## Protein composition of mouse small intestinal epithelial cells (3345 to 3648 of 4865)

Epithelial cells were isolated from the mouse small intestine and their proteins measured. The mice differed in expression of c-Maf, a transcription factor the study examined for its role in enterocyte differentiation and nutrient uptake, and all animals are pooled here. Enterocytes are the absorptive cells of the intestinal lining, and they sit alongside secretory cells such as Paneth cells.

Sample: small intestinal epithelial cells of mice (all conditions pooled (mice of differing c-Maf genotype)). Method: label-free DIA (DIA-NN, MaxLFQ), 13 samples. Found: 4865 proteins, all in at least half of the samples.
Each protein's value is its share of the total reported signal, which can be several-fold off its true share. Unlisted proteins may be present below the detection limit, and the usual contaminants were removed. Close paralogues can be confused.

gene	protein_id	share (ppm)	seen_in
Tmub1	Q9JMG3	21	13/13
Eloa	Q8CB77	21	13/13
Memo1	Q91VH6	21	13/13
AK157302	I3ITR1	21	13/13
Arrb1	Q8BWG8	21	13/13
Msn	P26041	21	13/13
Ece1	Q4PZA2	21	13/13
Mboat7	Q8CHK3	21	12/13
Tmem106b	Q80X71	21	13/13
Lipa	Q9Z0M5	21	13/13
Aifm2	Q8BUE4	21	13/13
Stard7	Q8R1R3	21	13/13
Slc6a8	Q8VBW1	21	11/13
Ddx10	Q80Y44	21	13/13
Psmg1	Q9JK23	21	13/13
Hint3	Q9CPS6	21	13/13
Paf1	Q8K2T8	21	13/13
Nipbl	Q6KCD5	21	13/13
Rock2	P70336	21	13/13
Cybc1	Q3TYS2	21	13/13
Cd151	O35566	21	13/13
Gata4	Q08369	21	13/13
Slc25a25	A2ASZ8	21	12/13
Kdm2a	P59997	21	13/13
Serpina1e	Q00898	21	13/13
Cavin1	O54724	21	12/13
Oplah	Q8K010	21	11/13
Cdk9	Q99J95	21	13/13
Fblim1	Q71FD7	21	13/13
Pfkl	P12382	21	13/13
Itih4	A6X935	21	13/13
Smndc1	Q8BGT7	21	11/13
Nars2	Q8BGV0	21	12/13
Mdp1	Q9D967	21	13/13
Sgta	Q8BJU0	21	13/13
Wdr4	Q9EP82	21	8/13
Gipc1	Q9Z0G0	21	13/13
Luzp1	Q8R4U7	21	13/13
Arhgap27	A2AB59	21	11/13
Nceh1	Q8BLF1	21	12/13
Qpctl	Q8BH73	21	12/13
Mapk14	P47811	21	12/13
Riox1	Q9JJF3	21	12/13
Reg4	Q9D8G5	21	12/13
Fam114a1	Q9D281	21	13/13
Psmd9	Q9CR00	21	13/13
Lig3	P97386	21	13/13
Dennd2d	Q91VV4	21	13/13
Parl	Q5XJY4	21	13/13
Oasl1	Q8VI94	21	13/13
Cog5	Q8C0L8	21	13/13
Ptpn6	P29351	21	13/13
Bcl2l13	P59017	21	13/13
Nol4l	Q6DIB4	21	13/13
Wdr74	Q8VCG3	21	13/13
Habp2	Q8K0D2	21	13/13
Tbl3	Q8C4J7	21	13/13
Tonsl	Q6NZL6	21	9/13
Hycc2	Q8C729	20	13/13
Cdkal1	Q91WE6	20	13/13
Srsf11	E9Q6E5	20	8/13
Mcl1	P97287	20	13/13
Cmpk2	Q3U5Q7	20	13/13
Spout1	Q3UHX9	20	13/13
Vps26b	Q8C0E2	20	13/13
Ubl4a	P21126	20	12/13
Eif2b1	Q99LC8	20	13/13
Taf15	Q8BQ46	20	13/13
Epha2	Q03145	20	13/13
Tbcd	Q8BYA0	20	13/13
Cwc27	Q3TKY6	20	12/13
Yipf6	Q8BR70	20	13/13
Gcsh	Q91WK5	20	12/13
Cul5	Q9D5V5	20	12/13
Ca9	Q8VHB5	20	13/13
Gm11127	A7VMS2	20	13/13
Actr10	Q9QZB7	20	13/13
Elmo3	Q8BYZ7	20	13/13
Brd2	Q7JJ13	20	13/13
Hpgd	Q8VCC1	20	13/13
Prps1	Q9D7G0	20	13/13
Ttc19	Q8CC21	20	13/13
Irgm2	A0A140LIF8	20	13/13
Myo7a	P97479	20	10/13
IntS13	Q8QZV7	20	13/13
Parg	O88622	20	9/13
Rfc2	Q9WUK4	20	13/13
Cib1	Q9Z0F4	20	13/13
Lias	Q99M04	20	13/13
Naip1	Q9QWK5	20	12/13
Eea1	Q8BL66	20	13/13
Bccip	Q9CWI3	20	12/13
Ergic2	Q9CR89	20	13/13
Epn1	Q80VP1	20	13/13
Vps41	Q5KU39	20	10/13
Egfr	Q01279	20	13/13
Rbm12	Q8R4X3	20	13/13
Pbk	Q9JJ78	20	12/13
Clip2	Q9Z0H8	20	13/13
Trappc8	A0A286YCX6	20	13/13
Tmem135	Q9CYV5	20	12/13
Tubb2a/Tubb2b	Q7TMM9	20	10/13
Iws1	Q8C1D8	20	13/13
Tyw1	Q8BJM7	20	13/13
Pelp1	Q9DBD5	20	13/13
Stxbp5	Q8K400	20	13/13
Nudcd1	Q6PIP5	20	13/13
Slfn9	B1ARD6	20	13/13
Tom1l2	Q5SRX1	20	13/13
Dis3l2	Q8CI75	20	12/13
Herpud1	Q9JJK5	20	13/13
Acot11	Q8VHQ9	20	12/13
Elovl7	Q9D2Y9	20	13/13
Rabggta	Q9JHK4	20	8/13
Trim23	Q8BGX0	20	10/13
Polr2h	Q923G2	20	13/13
Anxa6	P14824	20	13/13
Fads1	Q920L1	19	13/13
Rnf20	Q5DTM8	19	12/13
Ighv1-62-1	A0A075B684	19	12/13
Lmbrd1	Q8K0B2	19	13/13
Phip	Q8VDD9	19	13/13
Nqo2	Q9JI75	19	13/13
Rbm34	Q8C5L7	19	13/13
Acox2	Q9QXD1	19	13/13
Map1lc3b	Q9CQV6	19	9/13
S100a11	P50543	19	10/13
Uba5	Q8VE47	19	12/13
Fcsk	Q7TMC8	19	13/13
Rps19bp1	Q8C6B9	19	13/13
Mmgt1	Q8K273	19	8/13
Magi1	Q6RHR9	19	13/13
Txndc11	Q8K2W3	19	13/13
Csad	Q9DBE0	19	13/13
Kifc1	Q9QWT9	19	13/13
Mtres1	Q9CQF4	19	12/13
Brix1	Q9DCA5	19	13/13
1810065E05Rik	Q5NC41	19	13/13
Fam174b	Q8K064	19	12/13
Usp4	P35123	19	13/13
Fcho2	Q3UQN2	19	12/13
Araf	P04627	19	13/13
Prkag2	Q91WG5	19	12/13
Clec2d	Q91V08	19	13/13
Nagpa	Q8BJ48	19	13/13
Mfsd6	Q8CBH5	19	13/13
Akr1b10	G5E895	19	12/13
Ccdc127	Q3TC33	19	12/13
Sil1	Q9EPK6	19	12/13
Pdcd2	P46718	19	13/13
Akap11	E9Q777	19	12/13
Zcchc8	Q9CYA6	19	13/13
Lipt1	Q8VCM4	19	10/13
Cyp2d22	Q9JKY7	19	13/13
Nrf1	Q9WU00	19	12/13
Mrpl20	Q9CQL4	19	13/13
Degs2	Q8R2F2	19	11/13
Csnk1d	Q9DC28	19	13/13
Psap	Q61207	19	13/13
Klc1	O88447	19	13/13
Scly	Q9JLI6	19	13/13
Sephs1	Q8BH69	19	13/13
Fmo2	Q8K2I3	19	13/13
Tep1	P97499	19	13/13
Ate1	Q9Z2A5	19	13/13
Cab39l	Q9DB16	19	10/13
Strip1	Q8C079	19	13/13
Git1	Q68FF6	19	13/13
Gpatch8	A2A6A1	19	13/13
Dcaf13	Q6PAC3	19	13/13
Smad4	P97471	19	13/13
Prss30	Q9QYZ9	19	13/13
Plcg2	Q8CIH5	19	13/13
Pgap1	Q3UUQ7	19	12/13
Fah	P35505	19	12/13
Gtpbp8	Q9CY28	19	13/13
Afg1l	Q3V384	19	13/13
Tsnax	Q9QZE7	19	12/13
Cpsf3	Q9QXK7	19	12/13
Lmtk2	Q3TYD6	19	13/13
Ptk7	Q8BKG3	19	13/13
Lrrc40	Q9CRC8	19	12/13
Thumpd1	Q99J36	19	13/13
Gorasp1	Q91X51	19	13/13
Ado	Q6PDY2	19	13/13
Ddx50	Q99MJ9	19	13/13
Ttyh3	Q6P5F7	18	13/13
Vps25	Q9CQ80	18	13/13
Enoph1	Q8BGB7	18	12/13
Galt	Q03249	18	13/13
Mlf2	Q99KX1	18	13/13
Cggbp1	Q8BHG9	18	13/13
Abhd13	Q80UX8	18	12/13
Syne2	Q6ZWQ0	18	13/13
Rbbp5	Q8BX09	18	13/13
Adprh	P54923	18	12/13
Apol9a	Q8VDU3	18	12/13
Phf6	Q9D4J7	18	13/13
Pofut2	Q8VHI3	18	11/13
Gpr39	Q5U431	18	13/13
Ncbp2	Q9CQ49	18	13/13
Elmod2	Q8BGF6	18	13/13
Ddx24	Q9ESV0	18	13/13
Enpp3	Q6DYE8	18	11/13
Rnaseh2b	Q80ZV0	18	13/13
Snx27	Q3UHD6	18	13/13
Lamtor1	Q9CQ22	18	10/13
Lsp1	P19973	18	13/13
Zfr	O88532	18	13/13
Rrp7a	Q9D1C9	18	13/13
Kat7	Q5SVQ0	18	13/13
Ighv14-1	A0A075B5R4	18	13/13
Cfap20	Q8BTU1	18	13/13
Bet1	O35623	18	12/13
Scaf4	Q7TSH6	18	12/13
Kctd5	Q8VC57	18	13/13
Lamtor2	Q9JHS3	18	13/13
Timm17a	Q9Z0V8	18	13/13
Mgme1	Q9CXC3	18	12/13
Fadd	Q61160	18	13/13
Naa10	Q9QY36	18	13/13
Xrcc1	Q60596	18	13/13
Ric8a	Q3TIR3	18	12/13
Pwp1	Q99LL5	18	13/13
Pik3c2a	Q61194	18	13/13
Ciao2a	Q9DCL2	18	13/13
Atad2	Q8CDM1	18	10/13
Jmjd8	Q3TA59	18	12/13
Txndc15	Q6P6J9	18	13/13
Tdg	P56581	18	13/13
Slc35a1	Q61420	18	13/13
Snf8	Q9CZ28	18	13/13
Kgd4	Q9CQX8	18	10/13
Gsdme	Q9Z2D3	18	13/13
Bola2	Q8BGS2	18	11/13
Ccdc93	Q7TQK5	18	13/13
Hacd2	Q9D3B1	18	13/13
Usf3	B2RUQ2	18	12/13
Fxr2	Q9WVR4	18	13/13
Uaca	Q8CGB3	18	13/13
Pnpla8	Q8K1N1	18	13/13
Nhlrc3	Q8CCH2	18	11/13
Atpaf1	Q811I0	18	13/13
Pus1	Q9WU56	18	13/13
Fam83f	Q3UKU4	18	13/13
Rasa1	E9PYG6	18	11/13
Pcnp	Q6P8I4	17	13/13
Slc25a32	Q8BMG8	17	9/13
Cds2	Q99L43	17	13/13
Mrps18c	Q8R2L5	17	10/13
Vps13a	Q5H8C4	17	13/13
Gigyf2	Q6Y7W8	17	13/13
Saraf	Q8R3Q0	17	13/13
Ncaph	Q8C156	17	13/13
Pno1	Q9CPS7	17	13/13
Helz2	E9QAM5	17	13/13
Slc35b3	Q922Q5	17	12/13
Fbxo22	Q78JE5	17	13/13
Stk10	O55098	17	13/13
Gnl3	Q8CI11	17	13/13
Pithd1	Q8BWR2	17	11/13
Tbl1x	Q9QXE7	17	11/13
Rpusd4	Q9CWX4	17	13/13
Yy1	Q00899	17	13/13
Thoc7	Q7TMY4	17	13/13
Stk39	Q9Z1W9	17	13/13
Usp19	Q3UJD6	17	13/13
Sc5d	O88822	17	9/13
Mug1	P28665	17	11/13
Isca1	Q9D924	17	12/13
Ces1d	Q8VCT4	17	13/13
Galns	Q571E4	17	13/13
Mrpl50	Q8VDT9	17	13/13
Agmat	A2AS89	17	12/13
Miga2	Q8BK03	17	11/13
Crebbp	P45481	17	10/13
Limk2	O54785	17	13/13
Fam241b	Q9D882	17	13/13
Retreg3	Q9CQV4	17	11/13
Myh11	O08638	17	12/13
Ube2d2	P62838	17	9/13
Fam83b	Q0VBM2	17	13/13
Gmpr2	Q99L27	17	13/13
Ppl	Q9R269	17	11/13
Rhpn2	Q8BWR8	17	13/13
Zpr1	Q62384	17	13/13
Trim56	Q80VI1	17	13/13
Ipo4	Q8VI75	17	13/13
Slc12a9	Q99MR3	17	13/13
Ube2r2	Q6ZWZ2	17	13/13
Anapc5	Q8BTZ4	17	12/13
Abcf3	Q8K268	17	12/13
Akap9	Q70FJ1	17	13/13
Utp14a	Q640M1	17	13/13
Ppp2r5a	Q6PD03	17	12/13
Nub1	P54729	17	13/13
Wdfy1	E9Q4P1	17	13/13
Uqcc1	Q9CWU6	17	12/13
Npepl1	Q6NSR8	17	13/13
Yif1b	Q9CX30	17	13/13
Pars2	Q8CFI5	17	13/13
Gramd4	Q8CB44	17	13/13
Mrpl42	Q9CPV3	17	11/13
Sdsl	Q8R238	17	12/13